# Coiled-coil domain-containing protein 13 (Ccdc13) in Mus musculus [D3YV10]

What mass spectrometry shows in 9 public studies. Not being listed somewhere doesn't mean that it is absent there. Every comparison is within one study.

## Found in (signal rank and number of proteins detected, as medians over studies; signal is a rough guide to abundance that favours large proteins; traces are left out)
round spermatids: no. 1300 of 6100 (2 studies, 730 to 1900)
testis: no. 1900 of 5500 (4 studies, 520 to 3100)

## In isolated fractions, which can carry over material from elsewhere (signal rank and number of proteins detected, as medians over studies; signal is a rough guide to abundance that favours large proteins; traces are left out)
testis, 80S ribosomes: no. 360 of 1300 (1 study)

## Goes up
sorted male germ cells from mouse testis | early pachytene vs zygotene spermatocytes | 61× (n=3)

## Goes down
C2C12 mouse myotubes | T-cadherin siRNA vs control siRNA | 1.7× (n=4)
right ventricle of mice | Pkp2 conditional knockout vs control | 1.6× (n=5)